## PUX4 – Plant UBX domain-containing protein 4 in Arabidopsis thaliana

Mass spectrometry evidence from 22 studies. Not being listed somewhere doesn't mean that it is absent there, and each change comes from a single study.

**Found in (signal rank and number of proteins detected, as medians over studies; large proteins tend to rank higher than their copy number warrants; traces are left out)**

leaf epidermis (Arabidopsis thaliana with Fusarium graminearum)	no. 1800 of 3600 (1 study)
seedling	no. 2400 of 5800 (7 studies, 940 to 2500)
whole plant	no. 2400 of 4900 (3 studies, 1200 to 3200)
leaf epidermis	no. 2100 of 3700 (1 study)
cell suspension culture	no. 2400 of 4800 (1 study)
leaf	no. 2100 of 3500 (4 studies, 2000 to 2900)
root	no. 3400 of 7800 (2 studies, 3300 to 3500)
seed	no. 3400 of 7800 (1 study)
shoot	no. 2800 of 5200 (2 studies, 2800 to 2900)
rosette	no. 2600 of 4000 (2 studies, 1500 to 3600)

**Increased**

Cvi-0 vs Col-0, imbibed seeds, monosomal fraction [seeds of Arabidopsis thaliana accession Cvi-0 vs seeds of Arabidopsis thaliana accession Col-0]: 2.7× (n=3)
Cvi-0 vs Col-0, imbibed seeds, polysomal fraction [seeds of Arabidopsis thaliana accession Cvi-0 vs seeds of Arabidopsis thaliana accession Col-0]: 2.6× (n=3)
nitrogen starvation vs control with nitrogen, in atg5 knockout [Arabidopsis thaliana plants]: 1.5× (n=4)
nitrogen starvation vs control with nitrogen, in atg7 knockout [Arabidopsis thaliana plants]: 1.6× (n=4)

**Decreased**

imbibed (48 h) vs freshly harvested seeds, polysomal fraction [seeds of Arabidopsis thaliana accession Col-0]: 4.1× (n=3)
carbon starvation vs control with carbon, in atg7 knockout [Arabidopsis thaliana plants]: 2× (n=4)